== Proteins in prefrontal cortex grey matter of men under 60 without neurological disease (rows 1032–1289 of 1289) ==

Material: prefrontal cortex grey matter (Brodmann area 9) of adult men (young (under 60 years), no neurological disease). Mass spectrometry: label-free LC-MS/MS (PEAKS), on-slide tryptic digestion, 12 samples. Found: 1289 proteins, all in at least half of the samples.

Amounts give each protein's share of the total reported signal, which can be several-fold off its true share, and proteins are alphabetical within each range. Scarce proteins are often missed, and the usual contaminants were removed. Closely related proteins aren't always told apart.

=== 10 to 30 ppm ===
Symbol,Description
ABR,Active breakpoint cluster region-related protein
ACADM,"Medium-chain specific acyl-CoA dehydrogenase, mitochondrial"
ACOT9,"Acyl-coenzyme A thioesterase 9, mitochondrial"
AHNAK2,Protein AHNAK2
AP1M1,AP-1 complex subunit mu-1
AP3M2,AP-3 complex subunit mu-2
APOD,Apolipoprotein D
ASPA,Aspartoacylase
CAPN2,Calpain-2 catalytic subunit
CLTCL1,Clathrin heavy chain 2
CMAS,N-acylneuraminate cytidylyltransferase
CNTN2,Contactin-2
CPE,Carboxypeptidase E
CRKL,Crk-like protein
DDX17,Probable ATP-dependent RNA helicase DDX17
DDX6,Probable ATP-dependent RNA helicase DDX6
DLG1,Disks large homolog 1
ELOB,Elongin-B
ERO1A,ERO1-like protein alpha
ESYT1,Extended synaptotagmin-1
FLNA,Filamin-A
GABRB2,Gamma-aminobutyric acid receptor subunit beta-2
GIT1,ARF GTPase-activating protein GIT1
GSR,"Glutathione reductase, mitochondrial"
GYG1,Glycogenin-1
HNRNPA1,Heterogeneous nuclear ribonucleoprotein A1
HNRNPAB,Heterogeneous nuclear ribonucleoprotein A/B
HP,Haptoglobin
HPCAL1,Hippocalcin-like protein 1
IDH1,Isocitrate dehydrogenase [NADP] cytoplasmic
IRGQ,Immunity-related GTPase family Q protein
LGI3,Leucine-rich repeat LGI family member 3
LLGL1,Lethal(2) giant larvae protein homolog 1
MAOA,Amine oxidase [flavin-containing] A
MFF,Mitochondrial fission factor
MTCL3,Microtubule cross-linking factor 3
MTX2,Metaxin-2
NDUFAF4,NADH dehydrogenase [ubiquinone] 1 alpha subcomplex assembly factor 4
NTRK2,BDNF/NT-3 growth factors receptor
PCCA,"Propionyl-CoA carboxylase alpha chain, mitochondrial"
PDE1A,"Dual specificity calcium/calmodulin-dependent 3',5'-cyclic nucleotide phosphodiesterase 1A"
PIP4K2A,Phosphatidylinositol 5-phosphate 4-kinase type-2 alpha
PNPO,Pyridoxine-5'-phosphate oxidase
PPA2,"Inorganic pyrophosphatase 2, mitochondrial"
PRUNE2,Protein prune homolog 2
PSMB7,Proteasome subunit beta type-7
PSMC6,26S proteasome regulatory subunit 10B
PSMD14,26S proteasome non-ATPase regulatory subunit 14
PSMD3,26S proteasome non-ATPase regulatory subunit 3
PSMD6,26S proteasome non-ATPase regulatory subunit 6
PTGES2,Prostaglandin E synthase 2
RAB21,Ras-related protein Rab-21
RDX,Radixin
RHOT1,Mitochondrial Rho GTPase 1
RPL23,Large ribosomal subunit protein uL14
RPL26,Large ribosomal subunit protein uL24
RTRAF,"RNA transcription, translation and transport factor protein"
SACM1L,Phosphatidylinositol-3-phosphatase SAC1
SBDS,Ribosome maturation protein SBDS
SCARB2,Lysosome membrane protein 2
SFXN5,Sideroflexin-5
SND1,Staphylococcal nuclease domain-containing protein 1
SOD1,Superoxide dismutase [Cu-Zn]
STK39,STE20/SPS1-related proline-alanine-rich protein kinase
STXBP3,Syntaxin-binding protein 3
TARDBP,TAR DNA-binding protein 43
TIMM50,Mitochondrial import inner membrane translocase subunit TIM50
TINAGL1,Tubulointerstitial nephritis antigen-like
TSN,Translin
USO1,General vesicular transport factor p115
VTA1,Vacuolar protein sorting-associated protein VTA1 homolog
WDR37,WD repeat-containing protein 37
YKT6,Synaptobrevin homolog YKT6

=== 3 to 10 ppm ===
Gene,Protein name
ABLIM2,Actin-binding LIM protein 2
ACO1,Cytoplasmic aconitate hydratase
ADAM10,Disintegrin and metalloproteinase domain-containing protein 10
AFG3L2,Mitochondrial inner membrane m-AAA protease component AFG3L2
AGAP3,"Arf-GAP with GTPase, ANK repeat and PH domain-containing protein 3"
AKR7A2,Aflatoxin B1 aldehyde reductase member 2
ANXA11,Annexin A11
ANXA2,Annexin A2
APEH,Acylamino-acid-releasing enzyme
APP,Amyloid-beta precursor protein
ARFGAP1,ADP-ribosylation factor GTPase-activating protein 1
ARMC10,Armadillo repeat-containing protein 10
ASS1,Argininosuccinate synthase
ATG3,Ubiquitin-like-conjugating enzyme ATG3
BDH2,Dehydrogenase/reductase SDR family member 6
C3,Complement C3
CALB1,Calbindin
CAMKK2,Calcium/calmodulin-dependent protein kinase kinase 2
CARNS1,Carnosine synthase 1
CARS1,"Cysteine--tRNA ligase, cytoplasmic"
CCDC6,Coiled-coil domain-containing protein 6
CHCHD6,MICOS complex subunit MIC25
COL3A1,Collagen alpha-1(III) chain
COL6A3,Collagen alpha-3(VI) chain
COPS8,COP9 signalosome complex subunit 8
CORO1B,Coronin-1B
COX6B1,Cytochrome c oxidase subunit 6B1
CTNND1,Catenin delta-1
CUL3,Cullin-3
CUL5,Cullin-5
DCLK2,Serine/threonine-protein kinase DCLK2
DCTN4,Dynactin subunit 4
DDT,D-dopachrome decarboxylase
DLG3,Disks large homolog 3
DLGAP1,Disks large-associated protein 1
DNAH17,Dynein axonemal heavy chain 17
DNAJA1,DnaJ homolog subfamily A member 1
DNAJB6,DnaJ homolog subfamily B member 6
DNAJC11,DnaJ homolog subfamily C member 11
DNM2,Dynamin-2
DUT,"Deoxyuridine 5'-triphosphate nucleotidohydrolase, mitochondrial"
DYNC1I2,Cytoplasmic dynein 1 intermediate chain 2
EIF3B,Eukaryotic translation initiation factor 3 subunit B
EIF5,Eukaryotic translation initiation factor 5
EPRS1,Bifunctional glutamate/proline--tRNA ligase
FARP1,"FERM, ARHGEF and pleckstrin domain-containing protein 1"
FMNL2,Formin-like protein 2
FSD1,Fibronectin type III and SPRY domain-containing protein 1
FTMT,"Ferritin, mitochondrial"
G3BP2,Ras GTPase-activating protein-binding protein 2
G6PD,Glucose-6-phosphate 1-dehydrogenase
GABRA1,Gamma-aminobutyric acid receptor subunit alpha-1
GFM1,"Elongation factor G, mitochondrial"
GGT7,Glutathione hydrolase 7
GNG5,Guanine nucleotide-binding protein G(I)/G(S)/G(O) subunit gamma-5
GNPDA1,Glucosamine-6-phosphate deaminase 1
GPRIN1,G protein-regulated inducer of neurite outgrowth 1
GPS1,COP9 signalosome complex subunit 1
GRIPAP1,GRIP1-associated protein 1
GSTT1,Glutathione S-transferase theta-1
GUCY1B1,Guanylate cyclase soluble subunit beta-1
HIBADH,"3-hydroxyisobutyrate dehydrogenase, mitochondrial"
HIBCH,"3-hydroxyisobutyryl-CoA hydrolase, mitochondrial"
HMGB1,High mobility group protein B1
HNRNPUL2,Heterogeneous nuclear ribonucleoprotein U-like protein 2
HSD17B4,Peroxisomal multifunctional enzyme type 2
IAH1,Isoamyl acetate-hydrolyzing esterase 1 homolog
INPP1,Inositol polyphosphate 1-phosphatase
ISCU,Iron-sulfur cluster assembly enzyme ISCU
KHSRP,Far upstream element-binding protein 2
KIF13B,Kinesin-like protein KIF13B
LAMP1,Lysosome-associated membrane glycoprotein 1
LAP3,Cytosol aminopeptidase
LINGO1,Leucine-rich repeat and immunoglobulin-like domain-containing nogo receptor-interacting protein 1
MADD,MAP kinase-activating death domain protein
MARCKSL1,MARCKS-related protein
ME2,"NAD-dependent malic enzyme, mitochondrial"
MGLL,Monoglyceride lipase
MRAS,Ras-related protein M-Ras
MTPN,Myotrophin
NADK2,"NAD kinase 2, mitochondrial"
NAGK,N-acetyl-D-glucosamine kinase
NCKIPSD,NCK-interacting protein with SH3 domain
NDRG3,Protein NDRG3
NECAB2,N-terminal EF-hand calcium-binding protein 2
NPTXR,Neuronal pentraxin receptor
NSFL1C,NSFL1 cofactor p47
OSBPL1A,Oxysterol-binding protein-related protein 1
PAIP1,Polyadenylate-binding protein-interacting protein 1
PALS2,Protein PALS2
PCDH1,Protocadherin-1
PGAM5,"Serine/threonine-protein phosphatase PGAM5, mitochondrial"
PI4KA,Phosphatidylinositol 4-kinase alpha
PIP4K2C,Phosphatidylinositol 5-phosphate 4-kinase type-2 gamma
PITHD1,PITH domain-containing protein 1
PLS3,Plastin-3
PMVK,Phosphomevalonate kinase
PPP1R12C,Protein phosphatase 1 regulatory subunit 12C
PPP1R14A,Protein phosphatase 1 regulatory subunit 14A
PPP2R5D,Serine/threonine-protein phosphatase 2A 56 kDa regulatory subunit delta isoform
PPP2R5E,Serine/threonine-protein phosphatase 2A 56 kDa regulatory subunit epsilon isoform
PREP,Prolyl endopeptidase
PREPL,Prolyl endopeptidase-like
PRKAR2A,cAMP-dependent protein kinase type II-alpha regulatory subunit
PRPSAP2,Phosphoribosyl pyrophosphate synthase-associated protein 2
PSIP1,PC4 and SFRS1-interacting protein
PSMC3,26S proteasome regulatory subunit 6A
PSMD13,26S proteasome non-ATPase regulatory subunit 13
PSMD7,26S proteasome non-ATPase regulatory subunit 7
PSPC1,Paraspeckle component 1
PTMA,Prothymosin alpha
PURB,Transcriptional regulator protein Pur-beta
RAB8B,Ras-related protein Rab-8B
RCN1,Reticulocalbin-1
REEP2,Receptor expression-enhancing protein 2
ROCK2,Rho-associated protein kinase 2
ROGDI,Protein rogdi homolog
RPL13,Large ribosomal subunit protein eL13
RPL24,Large ribosomal subunit protein eL24
RUVBL2,RuvB-like 2
SBF1,Myotubularin-related protein 5
SCG2,Secretogranin-2
SDR39U1,Epimerase family protein SDR39U1
SERPINA1,Alpha-1-antitrypsin
SGTA,Small glutamine-rich tetratricopeptide repeat-containing protein alpha
SHANK3,SH3 and multiple ankyrin repeat domains protein 3
SHROOM3,Protein Shroom3
SHTN1,Shootin-1
SLC32A1,Vesicular inhibitory amino acid transporter
SLC9A6,Sodium/hydrogen exchanger 6
SMAP1,Stromal membrane-associated protein 1
SNX2,Sorting nexin-2
SRGAP3,SLIT-ROBO Rho GTPase-activating protein 3
SRM,Spermidine synthase
STK32C,Serine/threonine-protein kinase 32C
STX7,Syntaxin-7
TECR,Very-long-chain enoyl-CoA reductase
TIMM44,Mitochondrial import inner membrane translocase subunit TIM44
TOM1L2,TOM1-like protein 2
TRAPPC3,Trafficking protein particle complex subunit 3
UBE2O,(E3-independent) E2 ubiquitin-conjugating enzyme
UBXN6,UBX domain-containing protein 6
USP7,Ubiquitin carboxyl-terminal hydrolase 7
VBP1,Prefoldin subunit 3
VPS26B,Vacuolar protein sorting-associated protein 26B
VPS45,Vacuolar protein sorting-associated protein 45
WASL,Actin nucleation-promoting factor WASL
XPNPEP1,Xaa-Pro aminopeptidase 1
XPO1,Exportin-1
ZC2HC1A,Zinc finger C2HC domain-containing protein 1A

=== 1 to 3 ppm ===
Gene,Name
ACAA1,"3-ketoacyl-CoA thiolase, peroxisomal"
ACAD9,"Complex I assembly factor ACAD9, mitochondrial"
ACSL6,Long-chain-fatty-acid--CoA ligase 6
AGL,Glycogen debranching enzyme
ATXN10,Ataxin-10
C2CD2L,Phospholipid transfer protein C2CD2L
CYFIP1,Cytoplasmic FMR1-interacting protein 1
EIF4G2,Eukaryotic translation initiation factor 4 gamma 2
GABRB3,Gamma-aminobutyric acid receptor subunit beta-3
GRIN1,"Glutamate receptor ionotropic, NMDA 1"
HGS,Hepatocyte growth factor-regulated tyrosine kinase substrate
HNRNPL,Heterogeneous nuclear ribonucleoprotein L
IPO7,Importin-7
ISOC1,Isochorismatase domain-containing protein 1
ITPKA,Inositol-trisphosphate 3-kinase A
MAP6D1,MAP6 domain-containing protein 1
MARS1,"Methionine--tRNA ligase, cytoplasmic"
NGEF,Ephexin-1
OGA,Protein O-GlcNAcase
OSTF1,Osteoclast-stimulating factor 1
PALM2AKAP2,PALM2-AKAP2 fusion protein
PCLO,Protein piccolo
PICALM,Phosphatidylinositol-binding clathrin assembly protein
SCN2A,Sodium channel protein type 2 subunit alpha
SLC4A1,Band 3 anion transport protein
SNX4,Sorting nexin-4
SORBS2,Sorbin and SH3 domain-containing protein 2
SRP14,Signal recognition particle 14 kDa protein
U2AF2,Splicing factor U2AF 65 kDa subunit
UBE2V1,Ubiquitin-conjugating enzyme E2 variant 1
UPF1,Regulator of nonsense transcripts 1
WDR44,WD repeat-containing protein 44

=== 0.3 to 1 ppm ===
Gene,Protein
BCAM,Basal cell adhesion molecule
DNAH8,Dynein axonemal heavy chain 8
MROH1,Maestro heat-like repeat-containing protein family member 1